== Macaca mulatta IGFALS Insulin like growth factor binding protein acid labile subunit ==

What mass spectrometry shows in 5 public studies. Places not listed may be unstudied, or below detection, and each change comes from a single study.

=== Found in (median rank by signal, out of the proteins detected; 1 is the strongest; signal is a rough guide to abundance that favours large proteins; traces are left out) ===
* cerebrospinal fluid  no. 180 of 750 (1 study)
* aqueous humor  no. 110 of 170 (1 study)
* seminal plasma  no. 580 of 1600 (1 study)

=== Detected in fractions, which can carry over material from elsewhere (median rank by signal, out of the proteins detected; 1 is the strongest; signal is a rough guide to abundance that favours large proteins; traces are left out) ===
* blood plasma, depleted of abundant proteins  no. 73 of 300 (1 study)
* amniotic fluid, depleted of abundant proteins  no. 240 of 1300 (1 study)

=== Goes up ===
* rejection ongoing vs surviving non-rejected graft [aqueous humor of rhesus macaques with porcine corneal xenografts]: 2.2-fold (n=5)

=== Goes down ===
* gestation day 110 vs day 85 [albumin-depleted amniotic fluid from pregnant rhesus macaques]: 1.4-fold (n=7)
* gestation day 135 vs day 85 [albumin-depleted amniotic fluid from pregnant rhesus macaques]: 1.5-fold (n=7)